CLTB (Clathrin light chain B), Homo sapiens (entries 1 to 248 of 995)

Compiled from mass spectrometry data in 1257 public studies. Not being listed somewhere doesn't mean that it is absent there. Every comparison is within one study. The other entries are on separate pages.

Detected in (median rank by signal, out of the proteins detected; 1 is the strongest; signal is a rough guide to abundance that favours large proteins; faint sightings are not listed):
motor cortex; no. 81 of 3000 (1 study)
perirhinal cortex; no. 180 of 4900 (1 study)
entorhinal cortex; no. 180 of 4800 (1 study)
dorsolateral prefrontal cortex; no. 160 of 2800 (1 study)
CA1 region of hippocampus; no. 230 of 5300 (1 study)
bronchial epithelial cells (Homo sapiens with Severe acute respiratory syndrome-related coronavirus); no. 280 of 5400 (1 study)
pheochromocytoma cells; no. 240 of 3600 (1 study)
luminal progenitor cells; no. 310 of 5800 (1 study)
SQ20B cells; no. 240 of 3200 (1 study)
bronchial epithelial cells (Homo sapiens with Severe acute respiratory syndrome coronavirus 2); no. 310 of 5400 (1 study)
skin organoid epidermis; no. 360 of 7100 (1 study)
synovial fibroblasts; no. 280 of 4100 (2 studies, 160 to 390)
intestine; no. 200 of 2200 (1 study)
hippocampus; no. 280 of 4100 (4 studies, 260 to 430)
head and neck squamous cell carcinoma tumor; no. 430 of 9200 (1 study)
amnion; no. 210 of 2100 (1 study)
JSQ-3 cells; no. 260 of 3300 (1 study)
neural retina; no. 130 of 810 (1 study)
neurons; no. 360 of 5800 (1 study)
temporal lobe; no. 300 of 3800 (1 study)
MFM223 and MDA-MB-231 cells; no. 420 of 6900 (1 study)
bronchial epithelial cells; no. 310 of 3700 (3 studies, 220 to 660)
2-cell embryo; no. 400 of 6100 (1 study)
CHME3 cells; no. 330 of 3800 (1 study)
HGEK-16 gingival keratinocytes; no. 310 of 3100 (1 study)
cerebral cortex; no. 440 of 5500 (5 studies, 290 to 500)
pancreatic neuroendocrine neoplasm; no. 500 of 7000 (1 study)
buccal epithelial cells; no. 130 of 440 (1 study)
SCC-25 cells; no. 360 of 3300 (1 study)
articular chondrocytes; no. 540 of 7200 (1 study)
mammary xenograft tumor (Homo sapiens with Mus musculus); no. 570 of 8100 (1 study)
occipital cortex; no. 390 of 3800 (1 study)
germinal vesicle oocytes; no. 500 of 6000 (1 study)
mesangial cells; no. 530 of 6800 (1 study)
frontal cortex; no. 380 of 3500 (6 studies, 300 to 520)
HGEK-16 gingival keratinocytes (Homo sapiens with Aggregatibacter actinomycetemcomitans); no. 380 of 3300 (1 study)
SiHa cells (Homo sapiens with Human papillomavirus type 16); no. 420 of 3900 (1 study)
double-positive cells; no. 500 of 5800 (1 study)
HGEK-16 gingival keratinocytes (Homo sapiens with Aggregatibacter aphrophilus); no. 380 of 3300 (1 study)
parietal cortex; no. 410 of 3700 (1 study)
synovial membrane; no. 580 of 7000 (1 study)
HGEK-16 gingival keratinocytes (Homo sapiens with Aggregatibacter aphrophilus with Aggregatibacter actinomycetemcomitans); no. 410 of 3300 (1 study)
Hs68 cells; no. 240 of 1200 (1 study)
epidermis of skin equivalent; no. 440 of 3700 (1 study)
substantia nigra; no. 430 of 3200 (4 studies, 330 to 620)
jejunal enterocytes; no. 600 of 6200 (1 study)
lymphoma cell lines; no. 740 of 9100 (1 study)
melanoma tumor; no. 410 of 2700 (1 study)
microglia; no. 670 of 7200 (1 study)
cartilage chondrocytes; no. 440 of 3100 (1 study)
bone marrow mesenchymal stromal cells; no. 550 of 4800 (2 studies, 470 to 640)
glomeruli; no. 500 of 3800 (2 studies, 420 to 580)
BJ-5ta cells; no. 650 of 6400 (1 study)
keratinocytes; no. 530 of 4200 (5 studies, 270 to 1800)
MCF7 and T47D cells; no. 710 of 7400 (1 study)
H441 cells; no. 720 of 7600 (3 studies, 200 to 1100)
KCNR cells; no. 770 of 8700 (1 study)
BEAS-2B cells; no. 600 of 5100 (2 studies, 500 to 700)
cerebellum; no. 510 of 3700 (5 studies, 310 to 1300)
SCC61 cells; no. 490 of 3300 (1 study)
induced neurons; no. 660 of 5900 (5 studies, 380 to 1300)
middle temporal gyrus; no. 490 of 3200 (1 study)
alveolar type 2 epithelial cells; no. 440 of 2600 (1 study)
stratum corneum; no. 520 of 3500 (1 study)
MAST109 cells; no. 810 of 8700 (1 study)
cerebellar cortex; no. 340 of 1500 (1 study)
sensorimotor cortex; no. 500 of 3200 (1 study)
blood outgrowth endothelial cells; no. 800 of 8300 (1 study)
hepatic stellate cells; no. 710 of 6400 (1 study)
coronary artery smooth muscle cells; no. 540 of 3600 (2 studies, 440 to 630)
HaCaT cells (Homo sapiens with Human alphaherpesvirus 1); no. 680 of 5800 (1 study)
liver endothelial cells; no. 820 of 8400 (1 study)
premotor cortex; no. 550 of 3700 (1 study)
HEK293 Flp-In cells; no. 830 of 8400 (1 study)
iPSC-derived midbrain dopaminergic neurons; no. 750 of 6800 (2 studies, 660 to 840)
uterine fluid; no. 450 of 2400 (1 study)
prefrontal cortex; no. 370 of 1600 (3 studies, 280 to 480)
interventricular septum; no. 680 of 5400 (1 study)
Purkinje cells; no. 540 of 3400 (1 study)
MCF10A cells; no. 550 of 3400 (11 studies, middle half 480 to 1100)
lung endothelial cells; no. 890 of 8500 (1 study)
low-grade serous ovarian carcinoma cell lines; no. 710 of 5500 (1 study)
brain; no. 660 of 4700 (5 studies, 170 to 2600)
LN-18 cells; no. 460 of 2300 (1 study)
amygdala; no. 400 of 1700 (1 study)
testicular peritubular cells; no. 500 of 2600 (2 studies, 430 to 570)
medulla oblongata; no. 540 of 2900 (1 study)
intrahepatic cholangiocarcinoma cell lines; no. 510 of 2700 (1 study)
bile duct; no. 300 of 880 (1 study)
kidney endothelial cells; no. 930 of 8500 (1 study)
dermal fibroblasts; no. 740 of 5300 (8 studies, middle half 500 to 990)
Hs 766T cells; no. 490 of 2400 (2 studies, 440 to 550)
PANC-1 and stellate cell co-culture; no. 480 of 2200 (1 study)
esophagus; no. 690 of 4600 (4 studies, 520 to 2000)
MRC-5 cells (Homo sapiens with Simian adenovirus Y25 with Severe acute respiratory syndrome coronavirus 2); no. 780 of 5900 (1 study)
cardiac endothelial cells; no. 930 of 8400 (1 study)
HaCaT cells; no. 710 of 4900 (6 studies, 560 to 1500)
melanoma; no. 880 of 7300 (3 studies, 660 to 1300)
iPSC-derived astrocytes (Homo sapiens with JC polyomavirus); no. 900 of 7600 (1 study)
myocardium; no. 550 of 2800 (1 study)
fibroblasts; no. 860 of 6800 (5 studies, 680 to 2400)
heart; no. 620 of 3500 (4 studies, 430 to 1000)
cervical squamous cell carcinoma cells; no. 830 of 6300 (1 study)
BeWo b30 cells; no. 660 of 4000 (1 study)
leukemic stem/progenitor cells; no. 930 of 7800 (1 study)
OPM-2 cells; no. 960 of 8100 (1 study)
colon goblet cells; no. 880 of 6800 (1 study)
H460 cells; no. 740 of 4800 (2 studies, 630 to 860)
aortic valve; no. 670 of 3800 (1 study)
OKF6/TERT1 cells; no. 700 of 4100 (1 study)
VL-17A cells; no. 850 of 6100 (1 study)
HFFF2 cells; no. 900 of 6700 (1 study)
Mast97 cells; no. 1000 of 8700 (1 study)
epidermal keratinocytes; no. 550 of 2500 (2 studies, 260 to 850)
iPSC-derived dopaminergic neurons; no. 1000 of 8800 (1 study)
LP-1 cells; no. 1000 of 8100 (1 study)
IMR-90 cells; no. 970 of 7500 (1 study)
SCC13 cells; no. 740 of 4400 (1 study)
OE19 cells; no. 640 of 3200 (1 study)
epidermis; no. 490 of 1900 (5 studies, 160 to 1100)
lung tumor; no. 820 of 5300 (2 studies, 340 to 1300)
telencephalic organoids; no. 870 of 5900 (1 study)
temporal cortex; no. 800 of 4800 (2 studies, 630 to 970)
dermal lymphatic endothelial cells; no. 780 of 4600 (1 study)
LS1034 cells; no. 1000 of 7900 (1 study)
cultured cancer cells; no. 1100 of 8300 (1 study)
H1944 cells; no. 600 of 2700 (1 study)
myoblasts (Homo sapiens with Zika virus); no. 670 of 3300 (1 study)
NCI-H2030 cells; no. 880 of 5600 (2 studies, 760 to 980)
Calu-3 cells; no. 1000 of 7400 (2 studies, 830 to 1200)
aortic endothelial cells; no. 920 of 6100 (2 studies)
HMC3 cells; no. 1100 of 8100 (2 studies, 1000 to 1100)
HFFF2 cells (Homo sapiens with Human betaherpesvirus 5); no. 980 of 6800 (1 study)
brain endothelial cells; no. 1100 of 8500 (1 study)
endothelial colony forming cells; no. 1100 of 8300 (1 study)
T24 cells; no. 900 of 5700 (3 studies, 850 to 1800)
kidney tubular epithelial cells; no. 1100 of 9200 (1 study)
HPDE cells; no. 600 of 2500 (1 study)
pancreatic stroma; no. 540 of 2000 (1 study)
Flp-In 293 cells; no. 1100 of 7700 (1 study)
nasal secretions; no. 450 of 1400 (1 study)
intestinal organoid monolayers (Homo sapiens with microbial community); no. 970 of 6300 (1 study)
mobilized peripheral blood CD34+ cells; no. 1100 of 8300 (1 study)
right atrium; no. 890 of 5200 (2 studies, 840 to 930)
HSC-6 cells; no. 700 of 3200 (1 study)
left atrium; no. 890 of 5300 (1 study)
HBEC3-KT cells; no. 840 of 4600 (1 study)
OMM2.5 cells; no. 710 of 3400 (1 study)
liver sinusoidal endothelial cells; no. 1000 of 6800 (1 study)
Calu-3 cells (Homo sapiens with Severe acute respiratory syndrome coronavirus 2); no. 1100 of 7400 (3 studies, 850 to 1600)
N/TERT-1 keratinocytes; no. 1000 of 6900 (1 study)
LPS141 cells; no. 1000 of 6600 (1 study)
pancreatic islets; no. 850 of 4700 (3 studies, 540 to 1400)
outer foreskin; no. 310 of 600 (1 study)
colon; no. 830 of 4400 (7 studies, 510 to 1400)
inner foreskin; no. 300 of 580 (1 study)
saliva; no. 440 of 1200 (1 study)
HFFF-TERT fibroblasts; no. 1000 of 6900 (2 studies, 870 to 1200)
mesenchymal stem cells; no. 1000 of 6300 (3 studies, 830 to 1200)
T-ALL cells; no. 1100 of 7500 (1 study)
bone marrow plasma cells; no. 800 of 3900 (1 study)
pancreatic cancer cells; no. 1000 of 6300 (3 studies, 820 to 2800)
H1975 cells; no. 700 of 3000 (1 study)
Panc-1 cells; no. 960 of 5600 (8 studies, middle half 850 to 1100)
cholangiocytes; no. 1100 of 7500 (1 study)
pancreatic tumor; no. 920 of 5100 (4 studies, 410 to 1400)
U251 cells; no. 950 of 5400 (3 studies, 890 to 1400)
hippocampal graft (Homo sapiens with Mus musculus); no. 1100 of 7600 (1 study)
HFFF-TERT fibroblasts (Homo sapiens with Vaccinia virus); no. 1100 of 6900 (2 studies, 900 to 1300)
meningioma; no. 270 of 450 (1 study)
peripheral blood mononuclear cells; no. 1000 of 6100 (4 studies, 680 to 2800)
MCF7 cells; no. 870 of 4400 (32 studies, middle half 610 to 1200)
colon submucosa/wall; no. 720 of 3000 (1 study)
EBC-1 cells; no. 930 of 5000 (2 studies, 470 to 1400)
glioblastoma; no. 930 of 5000 (6 studies, 410 to 2100)
blastocyst; no. 1000 of 5800 (1 study)
olfactory neuroepithelial cells; no. 720 of 2900 (1 study)
monocytes; no. 770 of 3400 (2 studies, 690 to 860)
femoral artery; no. 800 of 3600 (1 study)
PC-3 cells; no. 1100 of 6900 (7 studies, 420 to 1500)
A1847 cells; no. 890 of 4400 (1 study)
nasal epithelium ALI culture (Homo sapiens with Severe acute respiratory syndrome coronavirus 2); no. 880 of 4300 (1 study)
infrarenal aorta; no. 650 of 2300 (1 study)
glomerulus; no. 580 of 1800 (5 studies, 360 to 830)
urine; no. 670 of 2500 (2 studies, 520 to 830)
left ventricle; no. 970 of 5000 (5 studies, 700 to 1400)
SNU-423 cells; no. 1100 of 6600 (1 study)
astrocytes; no. 870 of 4000 (3 studies, 620 to 2200)
HUVEC; no. 1100 of 6500 (5 studies, 1000 to 1500)
iPSC-derived retinal pigment epithelium; no. 1200 of 7600 (1 study)
transplanted colon organoids; no. 940 of 4700 (1 study)
valve interstitial cells; no. 1200 of 7600 (1 study)
A375R cells; no. 1000 of 5600 (1 study)
LNCaP AI cells; no. 1100 of 6700 (1 study)
cortical neurons; no. 640 of 2200 (1 study)
RPMI-8226 cells; no. 970 of 4900 (3 studies, 640 to 1100)
colorectal adenoma; no. 1000 of 5200 (2 studies, 580 to 1400)
H1299 cells; no. 1200 of 7300 (3 studies, 1100 to 1700)
CuFi-5 cells; no. 850 of 3700 (1 study)
CD4+ T cells; no. 1200 of 7700 (3 studies, 1100 to 3300)
skin fibroblasts; no. 900 of 4100 (9 studies, middle half 760 to 1100)
liver metastasis; no. 1200 of 7000 (1 study)
HEK293A cells; no. 930 of 4400 (1 study)
dental pulp stem cells; no. 930 of 4400 (1 study)
white matter; no. 710 of 2600 (5 studies, 380 to 800)
BT-20 cells; no. 1100 of 6000 (2 studies)
CaOV3 cells; no. 1000 of 5000 (1 study)
tumor interstitial fluid; no. 670 of 2200 (1 study)
lung; no. 880 of 3900 (8 studies, middle half 520 to 1200)
OVSAHO cells; no. 1000 of 5000 (1 study)
lymph node perfusate; no. 550 of 1500 (1 study)
skin; no. 840 of 3400 (10 studies, middle half 420 to 1200)
N/TERT keratinocytes; no. 980 of 4700 (1 study)
GAMG cells; no. 1200 of 7000 (2 studies, 1100 to 1400)
Huh7 xenograft tumor (Homo sapiens with Mus musculus); no. 960 of 4400 (1 study)
AC16 cells; no. 1200 of 6500 (2 studies)
AC16 cells (Homo sapiens with Severe acute respiratory syndrome coronavirus 2); no. 960 of 4400 (1 study)
adrenal gland; no. 1200 of 6300 (3 studies, 560 to 1500)
right atrial appendage; no. 920 of 3900 (1 study)
gastric cancer cell lines; no. 1300 of 7500 (1 study)
TT cells; no. 1300 of 8100 (1 study)
TIG-3 cells; no. 1200 of 6700 (1 study)
U1 cells (Homo sapiens with Human immunodeficiency virus 1); no. 1200 of 6400 (1 study)
ARPE-19 cells; no. 1200 of 6600 (2 studies, 1100 to 1300)
A431 cells; no. 1300 of 7900 (3 studies, 540 to 2000)
placental villi; no. 850 of 3200 (1 study)
tumor; no. 1200 of 6200 (1 study)
jejunal mucosa; no. 1200 of 6400 (1 study)
kidney cortex; no. 1000 of 4600 (2 studies, 540 to 1500)
T cells; no. 910 of 3700 (3 studies, 620 to 980)
glioma stem cells; no. 1400 of 8500 (2 studies, 1000 to 1800)
SK-MEL-2 cells; no. 1200 of 6600 (1 study)
skeletal muscle myotubes; no. 900 of 3600 (1 study)
OVCAR-8 cells; no. 1200 of 6300 (2 studies, 960 to 1400)
OV81.2 cells; no. 1300 of 7200 (1 study)
honeycomb cyst airway; no. 900 of 3500 (1 study)
nasal epithelium ALI culture; no. 1000 of 4300 (1 study)
epithelium overlying fibroblastic foci; no. 770 of 2500 (1 study)
proximal tubular epithelial cells; no. 1200 of 6400 (1 study)
dentate gyrus; no. 1100 of 4900 (1 study)
retina; no. 990 of 4100 (2 studies, 920 to 1000)
B cells; no. 1100 of 4900 (2 studies, 920 to 1200)
subcutaneous adipose tissue; no. 860 of 3100 (4 studies, 760 to 2100)
brain microvascular endothelial cells; no. 1100 of 4900 (5 studies, 1000 to 1500)
HEL cells; no. 1200 of 5500 (1 study)
VCaP cells; no. 1200 of 6300 (2 studies, 990 to 1500)
OCI-AML2 cells; no. 1100 of 5200 (2 studies, 810 to 1500)
pericytes (Homo sapiens with Human immunodeficiency virus 1 with Severe acute respiratory syndrome coronavirus 2); no. 1300 of 6500 (1 study)